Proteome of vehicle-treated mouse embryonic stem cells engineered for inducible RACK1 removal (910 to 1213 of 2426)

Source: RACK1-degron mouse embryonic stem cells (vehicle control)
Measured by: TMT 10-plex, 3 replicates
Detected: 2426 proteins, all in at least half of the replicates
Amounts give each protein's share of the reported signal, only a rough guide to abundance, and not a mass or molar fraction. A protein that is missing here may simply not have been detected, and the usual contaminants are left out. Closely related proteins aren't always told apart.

Nop58 Nucleolar protein 58; 0.022%
Cpsf1 Cleavage and polyadenylation specificity factor subunit 1; 0.022%
Lsm4 U6 snRNA-associated Sm-like protein LSm4; 0.022%
Glod4 Glyoxalase domain-containing protein 4; 0.022%
Rbm39 RNA-binding protein 39; 0.022%
Stk24/Stk26/Stk25 Serine/threonine-protein kinase 24; 0.022%
Samhd1 Deoxynucleoside triphosphate triphosphohydrolase SAMHD1; 0.022%
Dusp9 Dual specificity protein phosphatase; 0.022%
Pnp Purine nucleoside phosphorylase; 0.022%
Pck2/Pck1 Phosphoenolpyruvate carboxykinase [GTP], mitochondrial; 0.022%
Rpl28 Large ribosomal subunit protein eL28; 0.022%
Apoe Apolipoprotein E; 0.021%
Polr2g DNA-directed RNA polymerase II subunit RPB7; 0.021%
Polr1b DNA-directed RNA polymerase I subunit RPA2; 0.021%
Grpel1 GrpE protein homolog 1, mitochondrial; 0.021%
Tiprl TIP41-like protein; 0.021%
Ptcd3 Small ribosomal subunit protein mS39; 0.021%
Nisch Nischarin; 0.021%
Glrx3 Glutaredoxin-3; 0.021%
Tbl3 Transducin beta-like protein 3; 0.021%
Kit Mast/stem cell growth factor receptor Kit; 0.021%
Txnl1 Thioredoxin-like protein 1; 0.021%
Utp14a/Utp14b U3 small nucleolar RNA-associated protein 14 homolog A; 0.021%
Vasp Vasodilator-stimulated phosphoprotein; 0.021%
Dars1 Aspartate--tRNA ligase, cytoplasmic; 0.021%
Jarid2 Protein Jumonji; 0.021%
Vps26a Vacuolar protein sorting-associated protein 26A; 0.021%
Snrpd3 Small nuclear ribonucleoprotein Sm D3; 0.021%
Uchl1 Ubiquitin carboxyl-terminal hydrolase isozyme L1; 0.021%
Anln Anillin; 0.021%
Snrpb2 U2 small nuclear ribonucleoprotein B''; 0.021%
Snrnp70 U1 small nuclear ribonucleoprotein 70 kDa; 0.021%
Scfd1 Sec1 family domain-containing protein 1; 0.021%
Mphosph10 U3 small nucleolar ribonucleoprotein protein MPP10; 0.021%
Ncbp1 Nuclear cap-binding protein subunit 1; 0.021%
Wdhd1 WD repeat and HMG-box DNA-binding protein 1; 0.021%
Srsf6 Serine/arginine-rich splicing factor 6; 0.021%
Xpo7 Exportin-7; 0.021%
Rdx Radixin; 0.021%
Ppp1cb Serine/threonine-protein phosphatase PP1-beta catalytic subunit; 0.021%
RtcA RNA 3'-terminal phosphate cyclase; 0.021%
Slc2a1 Solute carrier family 2, facilitated glucose transporter member 1; 0.021%
Bop1 Ribosome biogenesis protein BOP1; 0.021%
Pelp1 Proline-, glutamic acid- and leucine-rich protein 1; 0.02%
Hbs1l HBS1-like protein; 0.02%
Sgpl1 Sphingosine-1-phosphate lyase 1; 0.02%
Polr2b DNA-directed RNA polymerase II subunit RPB2; 0.02%
Slx9 Ribosome biogenesis protein SLX9 homolog; 0.02%
Stt3b Dolichyl-diphosphooligosaccharide--protein glycosyltransferase subunit STT3B; 0.02%
Ube2n Ubiquitin-conjugating enzyme E2 N; 0.02%
Vbp1 Prefoldin subunit 3; 0.02%
Dnajc11 DnaJ homolog subfamily C member 11; 0.02%
Racgap1 Rac GTPase-activating protein 1; 0.02%
Ndufs3 NADH dehydrogenase [ubiquinone] iron-sulfur protein 3, mitochondrial; 0.02%
Smyd5 Protein-lysine N-trimethyltransferase SMYD5; 0.02%
Sfn 14-3-3 protein sigma; 0.02%
Prkaca cAMP-dependent protein kinase catalytic subunit alpha; 0.02%
Eif2b5 Translation initiation factor eIF2B subunit epsilon; 0.02%
Tmed10 Transmembrane emp24 domain-containing protein 10; 0.02%
Ephx2 Bifunctional epoxide hydrolase 2; 0.02%
Anxa2 Annexin A2; 0.02%
Dhx29 ATP-dependent RNA helicase DHX29; 0.02%
Smarcc1/Smarcc2 SWI/SNF complex subunit SMARCC1; 0.02%
Dnaaf5 Dynein axonemal assembly factor 5; 0.02%
Rab11a/Rab11b Ras-related protein Rab-11A; 0.02%
Prdx4 Peroxiredoxin-4; 0.02%
G6pdx/G6pd2 Glucose-6-phosphate 1-dehydrogenase X; 0.02%
Hist2h2aa1/H2ac20 Histone H2A type 2-A; 0.02%
H3c1/H3-3a/H3-5/… Histone H3.1; 0.019%
LRWD1 Leucine-rich repeat and WD repeat-containing protein 1; 0.019%
Pycr2 Pyrroline-5-carboxylate reductase 2; 0.019%
Elob Elongin-B; 0.019%
Sf3b2 Splicing factor 3B subunit 2; 0.019%
Rbm12 RNA-binding protein 12; 0.019%
Tsfm Elongation factor Ts, mitochondrial; 0.019%
Etfb Electron transfer flavoprotein subunit beta; 0.019%
Slc4a7 Sodium bicarbonate cotransporter 3; 0.019%
Map1lc3b Microtubule-associated protein 1 light chain 3 beta; 0.019%
Crlf3 Cytokine receptor-like factor 3; 0.019%
Khdrbs1 KH domain-containing, RNA-binding, signal transduction-associated protein 1; 0.019%
Dctn2 Dynactin subunit 2; 0.019%
Ubxn6 UBX domain-containing protein 6; 0.019%
Urod Uroporphyrinogen decarboxylase; 0.019%
Dars2 Aspartate--tRNA ligase, mitochondrial; 0.019%
Nup107 Nuclear pore complex protein Nup107; 0.019%
Acaa1a/Acaa1b 3-ketoacyl-CoA thiolase A, peroxisomal; 0.019%
Srrm1 Serine/arginine repetitive matrix protein 1; 0.019%
Fen1 Flap endonuclease 1; 0.019%
Hmbs Porphobilinogen deaminase; 0.019%
Lig3 DNA ligase 3; 0.019%
Hars1/Hars2 Histidine--tRNA ligase, cytoplasmic; 0.019%
Cnn3 Calponin-3; 0.019%
Pik3r4 Phosphoinositide 3-kinase regulatory subunit 4; 0.019%
Pop1 Processing of 1, ribonuclease P/MRP family, (S. cerevisiae); 0.019%
Parp2 Poly [ADP-ribose] polymerase 2; 0.019%
Wapl Wings apart-like protein homolog; 0.019%
Snrnp40 U5 small nuclear ribonucleoprotein 40 kDa protein; 0.019%
Rbm27 RNA-binding protein 27; 0.019%
Rrbp1 Ribosome-binding protein 1; 0.019%
Dnajc13 DnaJ heat shock protein family (Hsp40) member C13; 0.018%
Sdha Succinate dehydrogenase [ubiquinone] flavoprotein subunit, mitochondrial; 0.018%
Nmd3 60S ribosomal export protein NMD3; 0.018%
Acads Short-chain specific acyl-CoA dehydrogenase, mitochondrial; 0.018%
Atp6v1b2/Atp6v1b1 V-type proton ATPase subunit B, brain isoform; 0.018%
Uba3/Uba7 NEDD8-activating enzyme E1 catalytic subunit; 0.018%
Eif2b4 Translation initiation factor eIF2B subunit delta; 0.018%
Elavl1 ELAV-like protein 1; 0.018%
H1-5 Histone H1.5; 0.018%
Hk1/Hkdc1 Hexokinase-1; 0.018%
Casp3 Caspase-3; 0.018%
Top1 DNA topoisomerase 1; 0.018%
Poldip3 Polymerase delta-interacting protein 3; 0.018%
Wdr5 WD repeat-containing protein 5; 0.018%
Map2k1 Dual specificity mitogen-activated protein kinase kinase 1; 0.018%
Psmb5 Proteasome subunit beta type-5; 0.018%
Glyr1 Cytokine-like nuclear factor N-PAC; 0.018%
Rps27 Small ribosomal subunit protein eS27; 0.018%
Fkbp1a Peptidyl-prolyl cis-trans isomerase FKBP1A; 0.018%
Ubqln4 Ubiquilin-4; 0.018%
Eif1ax Eukaryotic translation initiation factor 1A, X-chromosomal; 0.018%
Srpk1 SRSF protein kinase 1; 0.018%
Zcchc8 Zinc finger CCHC domain-containing protein 8; 0.018%
Dus3l tRNA-dihydrouridine(47) synthase [NAD(P)(+)]-like; 0.018%
Yme1l1 ATP-dependent zinc metalloprotease YME1L1; 0.018%
Sugt1 Protein SGT1 homolog; 0.018%
Suz12 Polycomb protein Suz12; 0.018%
Nomo1 BOS complex subunit NOMO1; 0.018%
Btaf1 B-TFIID TATA-box binding protein associated factor 1; 0.018%
Vdac3 Non-selective voltage-gated ion channel VDAC3; 0.018%
Fbxo22 F-box only protein 22; 0.017%
Ralb/Rala Ras-related protein Ral-B; 0.017%
Nol10 Nucleolar protein 10; 0.017%
Mat2b Methionine adenosyltransferase 2 subunit beta; 0.017%
Senp3 Sentrin-specific protease 3; 0.017%
Dcps m7GpppX diphosphatase; 0.017%
Nsdhl Sterol-4-alpha-carboxylate 3-dehydrogenase, decarboxylating; 0.017%
Pycard Apoptosis-associated speck-like protein containing a CARD; 0.017%
Aspscr1 Tether containing UBX domain for GLUT4; 0.017%
Smc3 Structural maintenance of chromosomes protein 3; 0.017%
Zwint Outer kinetochore KNL1 complex subunit ZWINT; 0.017%
Mvp Major vault protein; 0.017%
Mrps27 Small ribosomal subunit protein mS27; 0.017%
Isyna1 Inositol-3-phosphate synthase 1; 0.017%
Rrm2 Ribonucleoside-diphosphate reductase subunit M2; 0.017%
Usp5 Ubiquitin carboxyl-terminal hydrolase 5; 0.017%
Psmb4 Proteasome subunit beta type-4; 0.017%
Pspc1 Paraspeckle component 1; 0.017%
Kdm3a Lysine-specific demethylase 3A; 0.017%
Ppp6r3 Serine/threonine-protein phosphatase 6 regulatory subunit 3; 0.017%
Ap2s1 AP-2 complex subunit sigma; 0.017%
Noc2l Nucleolar complex protein 2 homolog; 0.017%
Rsu1 Ras suppressor protein 1; 0.017%
Acot7 Cytosolic acyl coenzyme A thioester hydrolase; 0.017%
Gtf2f2 General transcription factor IIF subunit 2; 0.017%
Wdr75 WD repeat-containing protein 75; 0.017%
Hirip3 HIRA-interacting protein 3; 0.017%
Qrich1 Transcriptional regulator QRICH1; 0.017%
Rpl7l1 Large ribosomal subunit protein uL30-like 1; 0.017%
Eras GTPase ERas; 0.017%
Fam50a/Fam50b Protein FAM50A; 0.017%
Cox6a1 Cytochrome c oxidase subunit 6A1, mitochondrial; 0.017%
Ipo8 Importin-8; 0.017%
Eif2d Eukaryotic translation initiation factor 2D; 0.017%
Eif2b1 Translation initiation factor eIF2B subunit alpha; 0.016%
Dnmt3l DNA (cytosine-5)-methyltransferase 3-like; 0.016%
Armc1 Armadillo repeat-containing protein 1; 0.016%
Copz1 Coatomer subunit zeta-1; 0.016%
Stat3 Signal transducer and activator of transcription 3; 0.016%
Carhsp1 Calcium-regulated heat stable protein 1; 0.016%
Mdp1 Magnesium-dependent phosphatase 1; 0.016%
Alpl Alkaline phosphatase, tissue-nonspecific isozyme; 0.016%
Dlg1/Dlg2 Disks large homolog 1; 0.016%
Lsm7 U6 snRNA-associated Sm-like protein LSm7; 0.016%
Gnai2/Gnai1/Gnai3/… Guanine nucleotide-binding protein G(i) subunit alpha-2; 0.016%
Esd S-formylglutathione hydrolase; 0.016%
Ppp4r2 Serine/threonine-protein phosphatase 4 regulatory subunit 2; 0.016%
Plec Plectin; 0.016%
Ddah2 Putative hydrolase DDAH2; 0.016%
Ddx3y ATP-dependent RNA helicase DDX3Y; 0.016%
Aatf Protein AATF; 0.016%
Sdhc Succinate dehydrogenase cytochrome b560 subunit, mitochondrial; 0.016%
Amt Aminomethyltransferase, mitochondrial; 0.016%
Plaa Phospholipase A-2-activating protein; 0.016%
Csde1 Cold shock domain-containing protein E1; 0.016%
Ywhaq 14-3-3 protein theta; 0.016%
Ddx51 ATP-dependent RNA helicase DDX51; 0.016%
Dbt Lipoamide acyltransferase component of branched-chain alpha-keto acid dehydrogenase complex, mitochondrial; 0.016%
Srpk2 SRSF protein kinase 2; 0.016%
Ctnnb1 Catenin beta-1; 0.016%
Abr/Bcr Active breakpoint cluster region-related protein; 0.016%
Ufl1 E3 UFM1-protein ligase 1; 0.016%
Gaa Lysosomal alpha-glucosidase; 0.016%
Eif2b3 Translation initiation factor eIF2B subunit gamma; 0.016%
Gipc1 PDZ domain-containing protein GIPC1; 0.016%
Orc2 Origin recognition complex subunit 2; 0.016%
Wdr6 tRNA (34-2'-O)-methyltransferase regulator WDR6; 0.016%
Dnajb1 DnaJ homolog subfamily B member 1; 0.016%
Acot1/Acot3/Acot5/… Acyl-coenzyme A thioesterase 1; 0.016%
Arl2 ADP-ribosylation factor-like protein 2; 0.016%
Pdcd6 Programmed cell death protein 6; 0.016%
Kif15 Kinesin-like protein KIF15; 0.016%
Impact Protein IMPACT; 0.016%
Ppp1r8 Nuclear inhibitor of protein phosphatase 1; 0.016%
Cwc22 Pre-mRNA-splicing factor CWC22 homolog; 0.016%
Naf1 H/ACA ribonucleoprotein complex non-core subunit NAF1; 0.016%
Nap1l4 Nucleosome assembly protein 1-like 4; 0.016%
Ddx4 ATP-dependent RNA helicase DDX4; 0.015%
Ddx20 Probable ATP-dependent RNA helicase DDX20; 0.015%
Rpl34 Large ribosomal subunit protein eL34; 0.015%
Arhgef1 Rho guanine nucleotide exchange factor 1; 0.015%
Acy1 Aminoacylase-1; 0.015%
Kdm1a Lysine-specific histone demethylase 1A; 0.015%
Usp26 Ubiquitin carboxyl-terminal hydrolase 26; 0.015%
H2az2/H2az1 Histone H2A.V; 0.015%
Arfgef2/Arfgef1 Brefeldin A-inhibited guanine nucleotide-exchange protein 2; 0.015%
Usp28 Ubiquitin carboxyl-terminal hydrolase 28; 0.015%
Iars2 Isoleucine--tRNA ligase, mitochondrial; 0.015%
Hdgf Hepatoma-derived growth factor; 0.015%
Ncapg Non-SMC condensin I complex, subunit G; 0.015%
Myef2 Myelin expression factor 2; 0.015%
Nudt5 ADP-sugar pyrophosphatase; 0.015%
Nup54 Nuclear pore complex protein Nup54; 0.015%
Orc3 Origin recognition complex subunit 3; 0.015%
Kifc1 Kinesin-like protein KIFC1; 0.015%
Dock6 Dedicator of cytokinesis protein 6; 0.015%
Smyd3 Histone-lysine N-methyltransferase SMYD3; 0.015%
Zmym2 Zinc finger MYM-type protein 2; 0.015%
Cyp51a1 Lanosterol 14-alpha demethylase; 0.015%
Slc27a2 Long-chain fatty acid transport protein 2; 0.015%
Eml2 Echinoderm microtubule-associated protein-like 2; 0.015%
Pdcd6ip Programmed cell death 6-interacting protein; 0.015%
Otud4 OTU domain-containing protein 4; 0.015%
Kdm3b Lysine-specific demethylase 3B; 0.015%
Pum1 Pumilio homolog 1; 0.014%
Ass1 Argininosuccinate synthase; 0.014%
Sh3gl1/Sh3gl2 Endophilin-A2; 0.014%
Dcaf8 DDB1- and CUL4-associated factor 8; 0.014%
Anapc1 Anaphase-promoting complex subunit 1; 0.014%
Rbmxl1/Aff4/Cbll1 RNA binding motif protein, X-linked-like-1; 0.014%
Ccdc47 PAT complex subunit CCDC47; 0.014%
Ago2 Protein argonaute-2; 0.014%
Nob1 RNA-binding protein NOB1; 0.014%
Sec24c SEC24 homolog C, COPII coat complex component; 0.014%
Dpy30 Protein dpy-30 homolog; 0.014%
Nans N-acetylneuraminate-9-phosphate synthase; 0.014%
Snrpd1 Small nuclear ribonucleoprotein Sm D1; 0.014%
Ints14 Integrator complex subunit 14; 0.014%
Rpl22l1 Ribosomal protein eL22-like 1; 0.014%
Cyc1 Cytochrome c1, heme protein, mitochondrial; 0.014%
Prim1 DNA primase small subunit; 0.014%
Eif4e2 Eukaryotic translation initiation factor 4E type 2; 0.014%
Carm1 Histone-arginine methyltransferase CARM1; 0.014%
Sf3a3 Splicing factor 3A subunit 3; 0.014%
Ddx11 ATP-dependent DNA helicase DDX11; 0.014%
Septin11/Septin6/Septin8 Septin-11; 0.014%
Gtf2e2 General transcription factor IIE subunit 2; 0.014%
Pds5b Sister chromatid cohesion protein PDS5 homolog B; 0.014%
Hdac1/Hdac2/Hdac3 Histone deacetylase 1; 0.014%
Ufm1 Ubiquitin-fold modifier 1; 0.014%
Rps11 Small ribosomal subunit protein uS17; 0.014%
Vps36 Vacuolar protein-sorting-associated protein 36; 0.014%
Psph Phosphoserine phosphatase; 0.014%
Srrm2 Serine/arginine repetitive matrix protein 2; 0.014%
Ecpas Proteasome adapter and scaffold protein ECM29; 0.014%
Rae1 mRNA export factor; 0.014%
Dbr1 Lariat debranching enzyme; 0.014%
Gabpa GA-binding protein alpha chain; 0.014%
Aen Apoptosis-enhancing nuclease; 0.014%
Plcb3 1-phosphatidylinositol 4,5-bisphosphate phosphodiesterase beta-3; 0.014%
Exosc7 Exosome complex exonuclease RRP42; 0.014%
Mmut Methylmalonyl-CoA mutase, mitochondrial; 0.014%
Ssbp1 Single-stranded DNA-binding protein, mitochondrial; 0.014%
Sdad1 Protein SDA1 homolog; 0.013%
Prmt3 Protein arginine N-methyltransferase 3; 0.013%
Trappc8 Trafficking protein particle complex 8; 0.013%
Srpra Signal recognition particle receptor subunit alpha; 0.013%
Arf6 ADP-ribosylation factor 6; 0.013%
Usp15 Ubiquitin carboxyl-terminal hydrolase 15; 0.013%
Abcd3 ATP-binding cassette sub-family D member 3; 0.013%
Tbc1d15 TBC1 domain family member 15; 0.013%
Ykt6 Synaptobrevin homolog YKT6; 0.013%
Opa1 Dynamin-like GTPase OPA1, mitochondrial; 0.013%
Wdtc1 WD and tetratricopeptide repeats protein 1; 0.013%
Rprd1b/Rprd1a Regulation of nuclear pre-mRNA domain-containing protein 1B; 0.013%
Nup85 Nuclear pore complex protein Nup85; 0.013%
Anxa11 Annexin A11; 0.013%
Hypk Huntingtin-interacting protein K; 0.013%
Rrp15 RRP15-like protein; 0.013%
Elp2 Elongator complex protein 2; 0.013%
Orc4 Origin recognition complex subunit 4; 0.013%
Nom1 Nucleolar MIF4G domain-containing protein 1; 0.013%
Atox1 Copper transport protein ATOX1; 0.013%
Rbm7 RNA-binding protein 7; 0.013%
Haus5 HAUS augmin-like complex subunit 5; 0.013%
Rcor2 REST corepressor 2; 0.013%
Ube2i SUMO-conjugating enzyme UBC9; 0.013%
Osbpl1a Oxysterol-binding protein-related protein 1; 0.013%
Ube2o (E3-independent) E2 ubiquitin-conjugating enzyme UBE2O; 0.013%
Asah1 Acid ceramidase; 0.013%
Mtor Serine/threonine-protein kinase mTOR; 0.013%
Bpnt1 3'(2'),5'-bisphosphate nucleotidase 1; 0.013%
Smc1a Structural maintenance of chromosomes protein 1A; 0.013%
Rfc2 Replication factor C subunit 2; 0.013%
Ptpa Serine/threonine-protein phosphatase 2A activator; 0.013%